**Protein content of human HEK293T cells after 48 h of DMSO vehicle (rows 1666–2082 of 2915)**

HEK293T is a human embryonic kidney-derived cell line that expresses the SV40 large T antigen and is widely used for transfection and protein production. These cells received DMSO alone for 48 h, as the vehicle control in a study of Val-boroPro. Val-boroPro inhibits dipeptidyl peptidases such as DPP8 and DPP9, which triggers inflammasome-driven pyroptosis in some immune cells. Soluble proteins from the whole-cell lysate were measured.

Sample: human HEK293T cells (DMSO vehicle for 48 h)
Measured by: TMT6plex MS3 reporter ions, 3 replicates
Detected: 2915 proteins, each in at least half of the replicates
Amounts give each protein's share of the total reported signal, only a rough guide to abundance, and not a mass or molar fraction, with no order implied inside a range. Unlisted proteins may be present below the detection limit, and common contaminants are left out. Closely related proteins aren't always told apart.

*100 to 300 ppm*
ACAD11 (Acyl-CoA dehydrogenase family member 11); B4DPY0 (Glutathione peroxidase); BLVRB (Flavin reductase (NADPH)); GTF3C3 (General transcription factor 3C polypeptide 3); PAF1 (RNA polymerase II-associated factor 1 homolog); PGP (Glycerol-3-phosphate phosphatase); Q59ED5 (Tetraspanin).

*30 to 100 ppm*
A0A140VJZ4 (Ubiquitin carboxyl-terminal hydrolase); A0A140VK92 (Secretory carrier-associated membrane protein); A0A1U9X974 (PRRC2A); A6XND5 (Ribonuclease T2); A8JZZ8 (cDNA FLJ77826, highly similar to Homo sapiens BCS1-like (yeast), mRNA); A8K0B9 (rRNA adenine N(6)-methyltransferase); A8K0F7 (cDNA FLJ76587, highly similar to Homo sapiens vitamin K epoxide reductase complex, subunit 1-like 1 (VKORC1L1), mRNA); A8K2G0 (Secretory carrier-associated membrane protein); A8K359 (General transcription and DNA repair factor IIH helicase/translocase subunit XPB); A8K3B6 (Tyrosine-protein kinase); A8K3Z5 (Nucleoporin NUP53); A8K4A1 (Integrator complex subunit 4).
A8K5T7 (cDNA FLJ75365, highly similar to Homo sapiens SUGT1B (SUGT1) mRNA); A8K5U9 (cDNA FLJ75056, highly similar to Homo sapiens phosphatidylinositol binding clathrin assembly protein (PICALM), mRNA); A8K6K7 (Glycogen [starch] synthase); A8K7Q1 (cDNA FLJ77770, highly similar to Homo sapiens nucleobindin 1 (NUCB1), mRNA); A8K818 (cDNA FLJ75784, highly similar to Homo sapiens CD3E antigen, epsilon polypeptide associated protein (CD3EAP), mRNA); A8K9T8 (cDNA FLJ76106, highly similar to Homo sapiens neurolysin (metallopeptidase M3 family) (NLN), mRNA); A8K9V9 (cDNA FLJ76064); AAMP (Angio-associated migratory cell protein); AASS (Aminoadipate-semialdehyde synthase); ACLY (ATP-citrate synthase); ACO1 (Cytoplasmic aconitate hydratase); ACSL4 (Long-chain-fatty-acid--CoA ligase 4).
ADD3 (Gamma-adducin); AKAP8L (A-kinase anchor protein 8-like); ALDH6A1 (Methylmalonate-semialdehyde/malonate-semialdehyde dehydrogenase [acylating], mitochondrial); ALKBH5 (RNA demethylase ALKBH5); ANKRD17 (Ankyrin repeat domain-containing protein 17); APOO (MICOS complex subunit MIC26); ARF6 (ADP-ribosylation factor 6); ARFGAP1 (ADP-ribosylation factor GTPase-activating protein 1); ARHG (ARHG protein); ARMC1 (Armadillo repeat-containing protein 1); ARMC6 (Armadillo repeat-containing protein 6); ARMT1 (Damage-control phosphatase ARMT1).
ARPC5 (Actin-related protein 2/3 complex subunit 5); ATAD1 (Outer mitochondrial transmembrane helix translocase); ATP1B1 (Sodium/potassium-transporting ATPase subunit beta-1); ATP6V0A1 (V-type proton ATPase 116 kDa subunit a 1); ATP6V1C1 (V-type proton ATPase subunit C); ATP6V1E1 (ATPase, H+ transporting, lysosomal 31kDa, V1 subunit E isoform 1); B2R4Q7 (Mitochondrial pyruvate carrier); B2R5I8 (cDNA, FLJ92490, highly similar to Homo sapiens RAB32, member RAS oncogene family (RAB32), mRNA); B2R5R5 (cDNA, FLJ92583, highly similar to Homo sapiens glycogenin (GYG), mRNA); B2R673 (Dihydrolipoamide acetyltransferase component of pyruvate dehydrogenase complex); B2R6H7 (cDNA, FLJ92955, highly similar to Homo sapiens transportin-SR (TRN-SR), mRNA); B2R6K1 (cDNA, FLJ92992, highly similar to Homo sapiens methylmalonyl Coenzyme A mutase (MUT), nuclear gene encoding mitochondrial protein, mRNA).
B2R6S2 (cDNA, FLJ93084, highly similar to Homo sapiens mannose-6-phosphate receptor (cation dependent) (M6PR), mRNA); B2R6S9 (cDNA, FLJ93097, highly similar to Homo sapiens low density lipoprotein receptor-related protein associated protein 1 (LRPAP1), mRNA); B2R823 (cDNA, FLJ93703, highly similar to Homo sapiens putatative 28 kDa protein (LOC56902), mRNA); B2R9X3 (cDNA, FLJ94599, highly similar to Homo sapiens GDP-mannose 4,6-dehydratase (GMDS), mRNA); B2RA03 (cDNA, FLJ94640, highly similar to Homo sapiens keratin 18 (KRT18), mRNA); B2RBP3 (cDNA, FLJ95615, highly similar to Homo sapiens ubiquitin-activating enzyme E1C (UBA3 homolog, yeast)(UBE1C), mRNA); B2RCM6 (non-specific serine/threonine protein kinase); B3KM81 (cDNA FLJ10471 fis, clone NT2RP2000045, highly similar to DnaJ homolog subfamily A member 3, mitochondrial); B3KME2 (cDNA FLJ10772 fis, clone NT2RP4000243, highly similar to Cartilage-associated protein); B3KN29 (PRA1 family protein); B3KPM8 (cDNA FLJ31974 fis, clone NT2RP7008167, weakly similar to 85.1 kDa PROTEIN IN GREB-FEOA INTERGENIC REGION); B3KQS9 (cDNA PSEC0141 fis, clone PLACE1005913, highly similar to Deoxyribonuclease-2-alpha (EC 3.1.22.1)).
B3KSZ4 (cDNA FLJ37346 fis, clone BRAMY2021310, highly similar to Transcriptional repressor p66 beta); B3KX14 (cDNA FLJ44463 fis, clone UTERU2024969, highly similar to Mortality factor 4-like protein 2); B4DDK9 (cDNA FLJ55952, highly similar to Alpha-1,6-mannosyl-glycoprotein2-beta-N- acetylglucosaminyltransferase (EC 2.4.1.143)); B4DEF8 (cDNA FLJ61100, highly similar to 39S ribosomal protein L45, mitochondrial); B4DTU7 (10-formyltetrahydrofolate dehydrogenase); B4DUP2 (cDNA FLJ56155, highly similar to UTP--glucose-1-phosphate uridylyltransferase 2 (EC 2.7.7.9)); B4E1J8 (cDNA FLJ56285, highly similar to ADP-ribosylation factor-like protein 8B); BCAT1 (Branched-chain-amino-acid aminotransferase, cytosolic); BPNT1 (3'(2'),5'-bisphosphate nucleotidase 1); BPTF (Nucleosome-remodeling factor subunit BPTF); CADM1 (Cell adhesion molecule 1 isoform A); CALD1 (Caldesmon).
CAPNS1 (Calpain small subunit 1); CARM1 (Histone-arginine methyltransferase CARM1); CARS1 (Cysteine--tRNA ligase, cytoplasmic); CASK (Peripheral plasma membrane protein CASK); CBX1 (CBX1 protein); CBX8 (Chromobox protein homolog 8); CCNB1 (G2/mitotic-specific cyclin-B1); CD151 (CD151 antigen); CD2AP (CD2-associated protein); CD81 (Tetraspanin); CDC23 (Cell division cycle protein 23 homolog); CDC40 (Pre-mRNA-processing factor 17).
CDK105 (TGF beta-inducible nuclear protein 1); CDK2 (Cyclin-dependent kinase 2); CDK5 (Cyclin-dependent kinase 5); CETN2 (Centrin-2); CFAP20 (Cilia- and flagella-associated protein 20); CHAMP1 (Chromosome alignment-maintaining phosphoprotein 1); CHCHD2 (Coiled-coil-helix-coiled-coil-helix domain-containing protein 2); CHD1 (Chromodomain-helicase-DNA-binding protein 1); CHLSN (Protein cholesin); CHMP5 (Charged multivesicular body protein 5); CIRBP (Cold-inducible RNA-binding protein); CLASP2 (CLIP-associating protein 2).
CLINT1 (Clathrin interactor 1); CLPX (ClpX caseinolytic peptidase X homolog (E. coli), isoform CRA_a); CMC2 (COX assembly mitochondrial protein 2 homolog); CMPK1 (UMP-CMP kinase); CMSS1 (Protein CMSS1); CMTR1 (Cap-specific mRNA (nucleoside-2'-O-)-methyltransferase 1); COA4 (Cytochrome c oxidase assembly factor 4 homolog, mitochondrial); COMMD8 (COMM domain-containing protein 8); COPS3 (COP9 signalosome complex subunit 3); COPS6 (COP9 signalosome complex subunit 6); CORO7 (Coronin-7); COX2 (Cytochrome c oxidase subunit 2).
CRKL (Crk-like protein); CRYZ (Quinone oxidoreductase); CSNK1A1 (Casein kinase I isoform alpha); CSTF1 (Cleavage stimulation factor subunit 1); CTSB (Cathepsin B, isoform CRA_a); CUTA (Protein CutA); CYB5B (Cytochrome b5 type B); DAD1 (Dolichyl-diphosphooligosaccharide--protein glycosyltransferase subunit DAD1); DBI (Acyl-CoA-binding protein); DDAH1 (Dimethylarginine dimethylaminohydrolase 1, isoform CRA_b); DDX28 (Probable ATP-dependent RNA helicase DDX28); DDX31 (ATP-dependent DNA helicase DDX31).
DDX41 (Probable ATP-dependent RNA helicase DDX41); DDX51 (ATP-dependent RNA helicase DDX51); DHRS4 (Dehydrogenase/reductase SDR family member 4); DHX16 (DBP2 protein); DHX37 (Probable ATP-dependent RNA helicase DHX37); DIDO1 (Death-inducer obliterator 1); DLGAP5 (Disks large-associated protein 5); DMAP1 (DNA methyltransferase 1-associated protein 1); DNAH9 (Dynein axonemal heavy chain 9); DNAJB6 (DnaJ homolog subfamily B member 6); DNAJC10 (DnaJ homolog subfamily C member 10); DNAJC19 (Mitochondrial import inner membrane translocase subunit TIM14).
DNAJC9 (DnaJ homolog subfamily C member 9); DNM1L (Dynamin 1-like, isoform CRA_c); DNPH1 (2'-deoxynucleoside 5'-phosphate N-hydrolase 1); DPY30 (Protein dpy-30 homolog); DRG2 (Developmentally-regulated GTP-binding protein 2); DSP (Desmoplakin); DYNC1LI1 (Cytoplasmic dynein 1 light intermediate chain 1); ECHDC1 (Ethylmalonyl-CoA decarboxylase); ECPAS (Proteasome adapter and scaffold protein ECM29); EDC3 (Enhancer of mRNA-decapping protein 3); EHMT1 (Histone-lysine N-methyltransferase EHMT1); EIF1 (Eukaryotic translation initiation factor 1).
EIF2B1 (Translation initiation factor eIF2B subunit alpha); EIF2B5 (Translation initiation factor eIF2B subunit epsilon); ENSA (Alpha-endosulfine); EPB41L3 (Band 4.1-like protein 3); EXOSC1 (Exosome complex component CSL4); FAHD1 (Oxaloacetate tautomerase FAHD1, mitochondrial); FIS1 (Mitochondrial fission 1 protein); FKBP2 (Peptidyl-prolyl cis-trans isomerase FKBP2); FLII (Protein flightless-1 homolog); FLNC (Filamin-C); FOXK1 (Forkhead box protein K1); FSAF1 (40S small subunit processome assembly factor 1).
FTO (Alpha-ketoglutarate-dependent dioxygenase FTO); FUCA2 (Plasma alpha-L-fucosidase); FXR2 (RNA-binding protein FXR2); G6PD (Glucose-6-phosphate 1-dehydrogenase); GADD45GIP1 (Large ribosomal subunit protein mL64); GALNT7 (N-acetylgalactosaminyltransferase 7); GATAD2A (Transcriptional repressor p66-alpha); GBF1 (Golgi-specific brefeldin A-resistance guanine nucleotide exchange factor 1); GCDH (Glutaryl-Coenzyme A dehydrogenase, isoform CRA_a); GFM2 (Ribosome-releasing factor 2, mitochondrial); GFPT1 (Glutamine--fructose-6-phosphate aminotransferase [isomerizing] 1); GID8 (Glucose-induced degradation protein 8 homolog).
GINS2 (DNA replication complex GINS protein PSF2); GLDC (Glycine dehydrogenase (decarboxylating), mitochondrial); GLUL (Glutamine synthetase); GM2A (Ganglioside GM2 activator); GNAQ (Guanine nucleotide binding protein); GNB4 (Guanine nucleotide-binding protein subunit beta-4); GNG12 (Guanine nucleotide-binding protein G(I)/G(S)/G(O) subunit gamma-12); GORASP2 (Golgi reassembly-stacking protein 2); GSTM2 (Glutathione S-transferase); GTF2F2 (General transcription factor IIF subunit 2); HACD2 (Very-long-chain (3R)-3-hydroxyacyl-CoA dehydratase 2); HAX1 (HCLS1-associated protein X-1).
hCG_1984214 (HCG1984214, isoform CRA_a); HEATR3 (HEAT repeat-containing protein 3); HEBP1 (Heme-binding protein 1); HEL-S-304 (6-phosphogluconolactonase, isoform CRA_b); HEL-S-43 (Protein S100); HIBADH (3-hydroxyisobutyrate dehydrogenase); HIRA (Protein HIRA); HLA-A (HLA class I histocompatibility antigen, A alpha chain); HLA-B (HLA class I histocompatibility antigen, B alpha chain); HMGCS1 (Hydroxymethylglutaryl-CoA synthase, cytoplasmic); HMGN4 (High mobility group nucleosomal binding domain 4, isoform CRA_a); HRSP12 (Heat-responsive protein 12, isoform CRA_a).
IBA57 (Iron-sulfur cluster assembly factor IBA57, mitochondrial); IFT27 (Intraflagellar transport protein 27 homolog); ILVBL (2-hydroxyacyl-CoA lyase 2); IPO11 (Importin-11); ISG20L2 (Interferon-stimulated 20 kDa exonuclease-like 2); ISYNA1 (Inositol-3-phosphate synthase 1); JAGN1 (Protein jagunal homolog 1); JPT1 (Jupiter microtubule associated homolog 1); JPT2 (Jupiter microtubule associated homolog 2); KHDRBS3 (KH domain-containing, RNA-binding, signal transduction-associated protein 3); KIAA0971 (KIAA0971, isoform CRA_b); KIF1BP (KIF1-binding protein).
KIF22 (Kinesin-like protein KIF22); KPNA6 (Importin subunit alpha-7); LAMTOR5 (Ragulator complex protein LAMTOR5); LARP4 (La-related protein 4); LASP1 (LIM and SH3 protein 1, isoform CRA_b); LCLAT1 (Lysocardiolipin acyltransferase 1); LIMA1 (LIM domain and actin-binding protein 1); LNPK (Endoplasmic reticulum junction formation protein lunapark); LOC51035 (Uncharacterized protein); LSG1 (Large subunit GTPase 1 homolog); LSM12 (Protein LSM12); LSM2 (U6 snRNA-associated Sm-like protein LSm2).
LSM3 (cDNA, FLJ92476, highly similar to Homo sapiens LSM3 homolog, U6 small nuclear RNA associated (S. cerevisiae) (LSM3), mRNA); LYPLAL1 (Lysophospholipase-like protein 1); MACF1 (Microtubule-actin cross-linking factor 1, isoforms 1/2/3/5); MAD2L1 (Mitotic spindle assembly checkpoint protein MAD2A); MAK16 (Protein MAK16 homolog); MAP1B (Microtubule-associated protein 1B, isoform CRA_b); MAPK14 (Mitogen-activated protein kinase); MAZ (Myc-associated zinc finger protein); MBD3 (Methyl-CpG-binding domain protein 3); MCMBP (Mini-chromosome maintenance complex-binding protein); MECP2 (Methyl-CpG-binding protein 2); MGST3 (Microsomal glutathione S-transferase 3).
MID1 (Midline 1 (Opitz/BBB syndrome), isoform CRA_a); MIEN1 (Migration and invasion enhancer 1); MIPEP (Mitochondrial intermediate peptidase); MMTAG2 (Multiple myeloma tumor-associated protein 2); MOB1B (MOB kinase activator 1B); MORF4L1 (Mortality factor 4-like protein 1); MPHOSPH8 (M-phase phosphoprotein 8); MPI (Mannose-6-phosphate isomerase); MRPL12 (Large ribosomal subunit protein bL12m); MRPL14 (Large ribosomal subunit protein uL14m); MRPL16 (Large ribosomal subunit protein uL16m); MRPL17 (Large ribosomal subunit protein bL17m).
MRPL2 (Large ribosomal subunit protein uL2m); MRPL27 (Large ribosomal subunit protein bL27m); MRPL28 (Large ribosomal subunit protein bL28m); MRPL46 (Large ribosomal subunit protein mL46); MRPL50 (Large ribosomal subunit protein mL50); MRPL53 (Large ribosomal subunit protein mL53); MTARC1 (Mitochondrial amidoxime-reducing component 1); MTCH1 (MTCH1 protein); MTX1 (Metaxin-1); MYO1D (Unconventional myosin-Id); NAA10 (N-alpha-acetyltransferase 10); NAA25 (N-alpha-acetyltransferase 25, NatB auxiliary subunit).
NAPA (Alpha-soluble NSF attachment protein); NBN (Nibrin); NCLN (BOS complex subunit NCLN); NDUFA11 (NADH dehydrogenase [ubiquinone] 1 alpha subcomplex subunit 11); NDUFAB1 (Acyl carrier protein, mitochondrial); NDUFB1 (NADH dehydrogenase (Ubiquinone) 1 beta subcomplex, 1, 7kDa, isoform CRA_a); NDUFB11 (NADH dehydrogenase [ubiquinone] 1 beta subcomplex subunit 11, mitochondrial); NDUFB5 (NADH dehydrogenase [ubiquinone] 1 beta subcomplex subunit 5, mitochondrial); NDUFB7 (NADH dehydrogenase [ubiquinone] 1 beta subcomplex subunit 7); NDUFS4 (NADH dehydrogenase (Ubiquinone) Fe-S protein 4, 18kDa (NADH-coenzyme Q reductase)); NDUFS6 (NADH dehydrogenase [ubiquinone] iron-sulfur protein 6, mitochondrial); NDUFV3 (NADH dehydrogenase [ubiquinone] flavoprotein 3, mitochondrial).
NEFL (Neurofilament light polypeptide); NENF (Neudesin); NIPSNAP2 (Protein NipSnap homolog 2); NLE1 (Notchless protein homolog 1); NPLOC4 (Nuclear protein localization protein 4 homolog); NPM3 (Nucleoplasmin-3); NPTN (Neuroplastin); NSMCE3 (Non-structural maintenance of chromosomes element 3 homolog); NT5DC1 (5'-nucleotidase domain-containing protein 1); NUDT16 (U8 snoRNA-decapping enzyme); OGT (UDP-N-acetylglucosamine--peptide N-acetylglucosaminyltransferase 110 kDa subunit); OXA1L (Oxidase (Cytochrome c) assembly 1-like).
P15RS (Uncharacterized protein); P3H1 (Prolyl 3-hydroxylase 1); PAFAH1B1 (Platelet-activating factor acetylhydrolase IB subunit beta); PAFAH1B3 (Platelet-activating factor acetylhydrolase, isoform Ib, gamma subunit 29kDa, isoform CRA_a); PBDC1 (Protein PBDC1); PCNP (PEST proteolytic signal-containing nuclear protein); PDCD6 (Programmed cell death protein 6); PDCL3 (Phosducin-like protein 3); PFDN4 (Prefoldin subunit 4); PFDN5 (Prefoldin subunit 5); PGM3 (Phosphoacetylglucosamine mutase); PHC2 (Polyhomeotic-like protein 2).
PHF10 (PHD finger protein 10); PHF14 (PHD finger protein 14); PIGT (GPI-anchor transamidase component PIGT); PKN2 (Serine/threonine-protein kinase N2); PLIN3 (Perilipin-3); PLXNB2 (Plexin-B2); POLDIP2 (Polymerase delta-interacting protein 2); POLE3 (Polymerase (DNA directed), epsilon 3 (P17 subunit), isoform CRA_a); POLR2C (DNA-directed RNA polymerase II subunit RPB3); POLR2D (Polymerase (RNA) II (DNA directed) polypeptide D, isoform CRA_a); POLR2J2 (DNA-directed RNA polymerase II subunit RPB11-b1); POP1 (Processing of 1, ribonuclease P/MRP subunit (S. cerevisiae)).
PPAT (Amidophosphoribosyltransferase); PPHLN1 (Periphilin-1); PPP1R8 (Nuclear inhibitor of protein phosphatase 1); PPP2CA (Serine/threonine-protein phosphatase 2A catalytic subunit alpha isoform); PPP6C (Serine/threonine-protein phosphatase 6 catalytic subunit); PQBP1 (Polyglutamine-binding protein 1); PRCC (Proline-rich protein PRCC); PRMT3 (PRMT3 protein); PRPF38A (Pre-mRNA-splicing factor 38A); PRRC1 (Protein PRRC1); PSME2 (Proteasome activator complex subunit 2); PUM1 (Pumilio homolog 1).
Q53FE8 (cDNA FLJ36526 fis, clone TRACH2003347, highly similar to NSFL1 cofactor p47); Q7Z4Z6 (Signal peptidase complex catalytic subunit SEC11); QPRT (Nicotinate-nucleotide pyrophosphorylase [carboxylating]); QSOX2 (Sulfhydryl oxidase 2); RAB5A (RAB5A, member RAS oncogene family, isoform CRA_a); RAI14 (Ankycorbin); RAP2B (Ras-related protein Rap-2b); RARS2 (Probable arginine--tRNA ligase, mitochondrial); RAVER1 (Ribonucleoprotein PTB-binding 1); RBBP6 (E3 ubiquitin-protein ligase RBBP6); RBFOX2 (RNA binding protein fox-1 homolog 2); RBM12B (RNA-binding protein 12B).
RBM27 (RNA-binding protein 27); RBM7 (RNA binding motif protein 7, isoform CRA_c); RBMXL1 (RNA binding motif protein, X-linked-like-1); RCC1L (RCC1-like G exchanging factor-like protein); RCL1 (RNA 3'-terminal phosphate cyclase-like protein); REXO2 (Oligoribonuclease, mitochondrial); RFC1 (Replication factor C subunit 1); RHOT1 (Mitochondrial Rho GTPase 1); RMDN1 (Regulator of microtubule dynamics protein 1); RP2 (Retinitis pigmentosa 2); RPAP3 (RNA polymerase II-associated protein 3); RPRD1B (Regulation of nuclear pre-mRNA domain-containing protein 1B).
RPRD2 (Regulation of nuclear pre-mRNA domain-containing protein 2); RSF1 (Remodeling and spacing factor 1); RTN1 (Reticulon-1); RTN3 (Reticulon-3); SARA1 (SARA1 protein); SCRN1 (Secernin-1); SEC31A (Protein transport protein Sec31A); SETD3 (Histone-lysine N-methyltransferase); SFRS2 (Splicing factor, arginine/serine-rich 2, isoform CRA_a); SGTA (Small glutamine-rich tetratricopeptide repeat-containing protein alpha); SH3BGRL3 (SH3 domain binding glutamic acid-rich protein like 3, isoform CRA_a); SLC35A4 (SLC35A4 upstream open reading frame protein).
SLC39A14 (Metal cation symporter ZIP14); SLX9 (Ribosome biogenesis protein SLX9 homolog); SMARCE1 (SWI/SNF related, matrix associated, actin dependent regulator of chromatin, subfamily e, member 1, isoform CRA_a); SMC6 (Structural maintenance of chromosomes protein 6); SNAP23 (Synaptosomal-associated protein 23); SPR (Sepiapterin reductase); SREK1 (Splicing regulatory glutamine/lysine-rich protein 1); STX18 (Syntaxin-18); STX7 (Syntaxin-7); SUMO2 (Small ubiquitin-related modifier 2); SUPV3L1 (ATP-dependent RNA helicase SUPV3L1, mitochondrial); SURF4 (Surfeit locus protein 4).
SUZ12 (Polycomb protein SUZ12); SYBL1 (Synaptobrevin-like 1, isoform CRA_b); SYNJ2BP-COX16 (SYNJ2BP-COX16 readthrough); TASOR (Protein TASOR); TES (Testis derived transcript (3 LIM domains)); THEM6 (Protein THEM6); TIA1 (Cytotoxic granule associated RNA binding protein TIA1); TICAM2 (TIR domain-containing adapter molecule 2); TIMM17B (Mitochondrial import inner membrane translocase subunit Tim17-B); TIMM23B (Mitochondrial import inner membrane translocase subunit Tim23B); TM9SF2 (Transmembrane 9 superfamily member); TMED4 (Transmembrane emp24 domain-containing protein 4).
TMEM113 (Transmembrane protein 113, isoform CRA_a); tmp_locus_9 (Eukaryotic translation initiation factor 4E member 2, isoform CRA_c); TMTC3 (Protein O-mannosyl-transferase TMTC3); TMX3 (Protein disulfide-isomerase TMX3); TOMM5 (Mitochondrial import receptor subunit TOM5 homolog); TOR1AIP2 (Torsin A interacting protein 2, isoform CRA_b); TOR3A (Torsin family 3, member A, isoform CRA_b); TPM4 (Tropomyosin alpha-4 chain); TRIAP1 (TP53-regulated inhibitor of apoptosis 1); TRIM24 (Transcription intermediary factor 1-alpha); TRIM25 (E3 ubiquitin/ISG15 ligase TRIM25); TRIR (Telomerase RNA component interacting RNase).
TRMT1 (tRNA (guanine(26)-N(2))-dimethyltransferase); TRRAP (Transformation/transcription domain-associated protein); TSR1 (Pre-rRNA-processing protein TSR1 homolog); TWF1 (Twinfilin-1); TXLNG (Gamma-taxilin); TXNRD2 (Thioredoxin reductase 2, mitochondrial); UBA6 (Ubiquitin-like modifier-activating enzyme 6); UBQLN4 (Ubiquilin-4); UBXN4 (UBX domain-containing protein 4); UCK2 (Uridine-cytidine kinase); UFD1 (Ubiquitin recognition factor in ER-associated degradation protein 1); UFSP2 (Ufm1-specific protease 2).
UPF3B (Regulator of nonsense transcripts 3B); UQCRH (Cytochrome b-c1 complex subunit 6, mitochondrial); USP10 (Ubiquitin carboxyl-terminal hydrolase 10); USP15 (Ubiquitin carboxyl-terminal hydrolase 15); VKORC1 (Vitamin K epoxide reductase complex subunit 1 isoform 1); WAPL (Wings apart-like protein homolog); WDR74 (WD repeat-containing protein 74); YKT6 (YKT6 v-SNARE protein); YY1 (Transcriptional repressor protein YY1); ZCCHC9 (Zinc finger CCHC domain-containing protein 9); ZMYM1 (Zinc finger MYM-type protein 1); ZMYM4 (Zinc finger MYM-type protein 4).
ZNF207 (BUB3-interacting and GLEBS motif-containing protein ZNF207); ZYX (Zyxin).